## Sorbin and SH3 domain containing 1 (SORBS1) in Sus scrofa

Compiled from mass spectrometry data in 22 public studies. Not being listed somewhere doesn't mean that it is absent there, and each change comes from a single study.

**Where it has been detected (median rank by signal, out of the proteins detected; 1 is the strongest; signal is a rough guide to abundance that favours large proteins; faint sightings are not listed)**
- artery: no. 120 of 2100 (1 study)
- heart: no. 160 of 1400 (1 study)
- heart left ventricle: no. 290 of 2400 (2 studies, 280 to 290)
- left ventricle: no. 640 of 5000 (1 study)
- lung lower lobe: no. 530 of 3200 (1 study)
- right ventricle: no. 680 of 5000 (1 study)
- right atrium: no. 720 of 5200 (1 study)
- caudate nucleus: no. 730 of 5100 (1 study)
- lung upper lobe: no. 560 of 2900 (1 study)
- heart: no. 560 of 2400 (1 study)
- left atrium: no. 950 of 5200 (1 study)
- longissimus dorsi muscle: no. 960 of 5100 (1 study)
- lung: no. 960 of 4600 (1 study)
- lung: no. 1000 of 4200 (2 studies, 680 to 1300)
- cerebral cortex: no. 1300 of 4600 (1 study)
- glomerulus: no. 860 of 1400 (1 study)
- breast: no. 1100 of 2200 (1 study)
- liver: no. 2000 of 5600 (1 study)
- endometrium: no. 2100 of 5100 (1 study)
- pancreas: no. 2400 of 6500 (2 studies, 1800 to 3000)
- skeletal muscle: no. 2000 of 3000 (1 study)
- pancreatic ductal organoids: no. 3400 of 8300 (1 study)

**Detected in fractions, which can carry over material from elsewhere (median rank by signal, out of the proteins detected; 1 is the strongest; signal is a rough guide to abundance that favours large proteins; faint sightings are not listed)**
- heart, extracellular matrix: no. 64 of 530 (1 study)
- small intestine, decellularized extracellular matrix: no. 54 of 220 (1 study)
- artery, decellularized extracellular matrix: no. 270 of 2400 (1 study)
- stomach, decellularized extracellular matrix: no. 160 of 660 (1 study)
- breast, decellularized extracellular matrix: no. 340 of 1300 (1 study)

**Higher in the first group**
- 240 days vs 60 days of age, in backfat of Ningxiang barrow pigs: 2x (n=3)
- 360 days vs 60 days of age, in backfat of Ningxiang barrow pigs: 2.6x (n=3)
- Duchenne muscular dystrophy model (DMD exon 52 deletion) vs wild type, in skeletal muscle (tibialis cranialis) of 3.5-month-old pigs: 1.9x (n=3)